Proteome of wild-type Saccharomyces cerevisiae whole cells grown on galactose with heavy arginine and lysine (rows 1–361 of 723)

Wild-type baker's yeast was grown in synthetic medium with galactose as the carbon source. Heavy isotope-labelled arginine and lysine replaced the normal amino acids so that labelling could be assessed in a prototrophic strain able to make its own amino acids. Cells were harvested in exponential growth and lysed whole in urea buffer. Galactose does not cause the strong glucose repression of respiration, so mitochondrial and gluconeogenic pathways remain active alongside glycolysis.

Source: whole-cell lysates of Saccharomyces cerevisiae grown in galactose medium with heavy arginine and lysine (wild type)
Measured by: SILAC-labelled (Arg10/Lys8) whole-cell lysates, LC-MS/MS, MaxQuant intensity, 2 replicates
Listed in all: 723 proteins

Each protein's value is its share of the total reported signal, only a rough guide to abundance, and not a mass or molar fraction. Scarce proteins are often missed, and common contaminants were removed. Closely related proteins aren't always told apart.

TDH3: 5%; ENO2: 3.9%; PGK1: 2.7%; ADH1: 2.6%; SSB2: 2.1%; PDC1: 1.8%; ICL1: 1.8%; ATP2: 1.7%; POR1: 1.6%; CDC19: 1.6%; TEF1: 1.6%; ATP1: 1.4%; EFT1: 1.3%; FBA1: 1.2%.
PCK1: 1%; HXK2: 1%; PET9: 0.96%; SSA1: 0.92%; HXK1: 0.92%; ALD4: 0.92%; ILV5: 0.89%; HSP12: 0.84%; ACO1: 0.83%; ACC1: 0.83%; ADH2: 0.82%; HSC82: 0.75%; PGI1: 0.74%; MET6: 0.72%.
RPS3: 0.72%; MDH2: 0.71%; RPS5: 0.71%; MLS1: 0.68%; HTB1/HTB2: 0.67%; BMH2: 0.65%; CIT1: 0.61%; FAS2: 0.59%; ASC1: 0.59%; GPM1: 0.59%; SSC1: 0.58%; GDH2: 0.57%; YEF3: 0.56%; GND1: 0.54%.
RPS19A/RPS19B: 0.53%; KGD1: 0.52%; FAS1: 0.51%; YBR181C: 0.46%; PMA1/PMA2: 0.45%; ACT1: 0.44%; ALD6: 0.44%; TIF1: 0.43%; YMR143W (RPS16A SGDID:S000004751, Chr XIII from 551928-551951,552496-552903, Genome Release 64-1-1, Verified ORF, Protein component of the small (40S) ribosomal subunit): 0.43%; SAH1: 0.43%; RPL4A: 0.42%; RPL5: 0.42%; RPL3: 0.42%; YHR203C: 0.42%.
ACH1: 0.41%; TSA1: 0.41%; RPL10: 0.4%; TEF4: 0.4%; RPL6B: 0.4%; RPL17B: 0.4%; ACS1: 0.4%; RPS13: 0.39%; MDH1: 0.39%; RPL7B: 0.38%; PYC1: 0.38%; HXT6: 0.38%; COR1: 0.37%; RPS22B/RPS22A: 0.37%.
TAL1: 0.37%; IDP2: 0.37%; PSA1: 0.36%; LEU4: 0.35%; QCR2: 0.35%; RPS15: 0.35%; TDH2: 0.34%; CPA2: 0.34%; RPL8A: 0.34%; RPS1B: 0.33%; YML026C: 0.33%; RPL20B/RPL20A: 0.32%; HSP60: 0.32%; RPS7A: 0.31%.
RPS9A: 0.31%; TPI1: 0.31%; RPL21B: 0.3%; ATP4: 0.3%; RPL26B: 0.29%; RPS2: 0.29%; LSP1: 0.28%; GLK1: 0.27%; RPS27A/RPS27B: 0.26%; RPL14A/RPL14B: 0.26%; RPL11A/RPL11B: 0.25%; RPL13B: 0.25%; YBL087C: 0.25%; IPP1: 0.24%.
EFB1: 0.24%; INO1: 0.23%; GDH1: 0.23%; RPL9B: 0.23%; YPR132W: 0.22%; RPL31A: 0.22%; YIL069C: 0.22%; RPP0: 0.22%; SSE1: 0.22%; RPS12: 0.22%; PFK1: 0.22%; SSA2: 0.22%; IDH1: 0.22%; VMA2: 0.21%.
YBR084C-A: 0.21%; PIL1: 0.21%; MIR1: 0.21%; RPS20: 0.2%; RPP2B: 0.2%; GUS1: 0.2%; MCR1: 0.2%; LPD1: 0.2%; VMA1: 0.19%; ATP5: 0.19%; HSP104: 0.19%; RPS31/UBI4: 0.19%; SHM2: 0.18%; YFR031C-A: 0.18%.
HTA1/HTA2: 0.18%; RPS21B: 0.18%; RPS28A/RPS28B: 0.18%; KGD2: 0.17%; PAB1: 0.17%; IMD3: 0.17%; PDI1: 0.17%; THR4: 0.17%; AHP1: 0.17%; ERG20: 0.17%; YDR418W: 0.17%; URA2: 0.16%; COF1: 0.16%; IDH2: 0.16%.
TSL1: 0.16%, found in 1 of 2; RPL15A: 0.16%; PDA1: 0.16%; YDL191W: 0.16%; SDH2: 0.16%; CDC48: 0.15%; RPP2A: 0.15%; DUG1: 0.15%; CYS4: 0.15%; SDH1: 0.15%; YDR025W (RPS11A SGDID:S000002432, Chr IV from 491515-491559,491899-492324, Genome Release 64-1-1, Verified ORF, Protein component of the small (40S) ribosomal subunit): 0.15%; FBP1: 0.14%; GRX2: 0.14%; DED1: 0.14%.
ARF1/ARF2: 0.14%; VPS13: 0.14%, found in 1 of 2; NDE1: 0.14%; RNR4: 0.14%; NDI1: 0.14%; ARO8: 0.14%; CIT2: 0.13%; ATP16: 0.13%; RPS17A/RPS17B: 0.13%; RPL38: 0.13%; RPL25: 0.13%; LEU1: 0.13%; EGD2: 0.13%; TUF1: 0.13%.
YOL120C: 0.13%; YGL135W: 0.13%; YBL072C (RPS8B SGDID:S000000904, Chr V from 363100-363702, Genome Release 64-1-1, Verified ORF, Protein component of the small (40S) ribosomal subunit): 0.13%; SOD2: 0.13%; BAT1: 0.13%; YNL134C: 0.12%; AGX1: 0.12%; LSC1: 0.12%; SFC1: 0.12%; RPL24A: 0.12%; TKL1: 0.12%; HHF1: 0.12%; ASN2: 0.12%; IDP1: 0.12%.
RPL32: 0.12%; ZEO1: 0.12%; CYS3: 0.12%; GRS1: 0.11%; RIP1: 0.11%; DPS1: 0.11%; LYS21: 0.11%; ADK1: 0.11%; RPL28: 0.11%; SOD1: 0.11%; THS1: 0.11%; CDS1: 0.11%; ATP3: 0.11%; SER3: 0.11%.
SSZ1: 0.1%; SEC53: 0.1%; TMA19: 0.1%; TRX1: 0.1%; YDR341C: 0.1%; ILV3: 0.1%; KRS1: 0.1%; HOM2: 0.1%; ARA1: 0.1%; ARG1: 0.1%; ARO3: 0.099%; SAM2: 0.099%; HOM6: 0.098%; VMA4: 0.096%.
PFK2: 0.095%; ARG4: 0.095%; TUB2: 0.095%; RNR2: 0.094%; ARO4: 0.094%; GPD1: 0.094%; RPL16B: 0.091%; YNL208W: 0.091%; ENO1: 0.09%, found in 1 of 2; ECM33: 0.09%; SNU13: 0.09%; KAP123: 0.089%; RPN3: 0.089%, found in 1 of 2; HYP2: 0.086%.
COX6: 0.084%; ADH6: 0.084%; RPL27A/RPL27B: 0.084%; RPS25B/RPS25A: 0.083%; ERG10: 0.082%; RPL36B: 0.081%; ACB1: 0.08%; ERG6: 0.08%; SES1: 0.079%; YNK1: 0.079%; COX2: 0.077%; FUM1: 0.076%; STM1: 0.074%; RTN1: 0.074%.
CAM1: 0.073%; GVP36: 0.073%; WTM1: 0.073%; ERG9: 0.072%, found in 1 of 2; OLA1: 0.07%; SUB2: 0.069%; AAT2: 0.069%; VPS1: 0.068%; RPS1A: 0.068%; ADH3: 0.068%; ATP7: 0.068%; GAS1: 0.067%; OM45: 0.067%; URA1: 0.066%.
ILS1: 0.065%; TRX2: 0.065%; CHC1: 0.064%; MMF1: 0.064%; DED81: 0.063%; GSP1/GSP2: 0.061%; ILV2: 0.061%; HHT1: 0.06%, found in 1 of 2; RPL30: 0.06%; VAS1: 0.06%; CDC60: 0.059%; TRP5: 0.059%; RPL22A: 0.058%; DLD1: 0.058%.
PRX1: 0.057%; PHO88: 0.057%; NOP1: 0.056%; LSC2: 0.056%; SHM1: 0.055%; GUA1: 0.055%; BGL2: 0.055%; GUT2: 0.055%; ADO1: 0.054%; NOP58: 0.054%; YPR010C-A: 0.054%, found in 1 of 2; SAC6: 0.052%; FPR1: 0.052%; FAA1: 0.051%.
COP1: 0.051%; ARO1: 0.051%; PEP4: 0.05%; ACS2: 0.05%; CYC1: 0.049%; ALA1: 0.049%; MDH3: 0.049%; TOM70: 0.048%; FRD1: 0.047%; RPL16A: 0.047%; PDB1: 0.047%; RIM1: 0.046%; TY1B-DR4/TY1B-PR3/TY1B-PR1/…: 0.046%; CLU1: 0.046%.
PAA1: 0.046%; CMD1: 0.046%; PMI40: 0.046%; ADE3: 0.045%; GPP1: 0.045%; MRP8: 0.045%, found in 1 of 2; TRR1: 0.045%; INH1: 0.044%; BMH1: 0.044%; QCR7: 0.043%; YMR315W: 0.043%; MNP1: 0.043%; DPM1: 0.043%; GLR1: 0.042%.
HMF1: 0.042%; TOM40: 0.042%; SRV2: 0.041%; ZUO1: 0.041%; POL30: 0.041%; OXP1: 0.041%, found in 1 of 2; PRB1: 0.041%; YDJ1: 0.041%; MLC1: 0.04%; COX4: 0.04%; BDH1: 0.04%; ATP15: 0.04%; CBF5: 0.039%; RPP1A: 0.039%, found in 1 of 2.
ABP1: 0.039%; HIS1: 0.038%; RPL8B: 0.038%, found in 1 of 2; CAT2: 0.037%; NPL3: 0.037%; NOP56: 0.037%; ATG23: 0.037%, found in 1 of 2; SUC2: 0.036%; LYS12: 0.035%; FRS2: 0.035%; ATP17: 0.035%; PRO3: 0.035%; ASN1: 0.035%; EGD1: 0.035%.
LAT1: 0.034%; YHB1: 0.034%; PNC1: 0.034%; UGP1: 0.034%; KAR2: 0.034%; YDL124W: 0.033%; RPS10A/RPS10B: 0.033%; SGT2: 0.032%; PUB1: 0.032%; SBA1: 0.031%; YOP1: 0.031%; ARC1: 0.03%; PDX3: 0.03%; CCT8: 0.03%.
ARG5,6: 0.03%; YCP4: 0.029%; COX5A: 0.029%; BFR1: 0.029%; ARB1: 0.029%; GCV3: 0.029%; YMR099C: 0.029%; CCT7: 0.028%; UBA1: 0.028%; RPL6A: 0.028%; HMO1: 0.027%.

Glycolytic and fermentative enzymes such as TDH3, ENO2, PGK1 and ADH1 lead the list, as is typical for yeast. Enzymes that glucose normally represses, including the glyoxylate-cycle enzymes ICL1 and MLS1, the gluconeogenic PCK1 and the ethanol-oxidizing ADH2, sit close behind, consistent with growth on galactose. Mitochondrial proteins such as the ATP synthase subunits ATP1 and ATP2 and the outer-membrane channel POR1 are also prominent. Values are each protein's share of total intensity, not absolute amounts.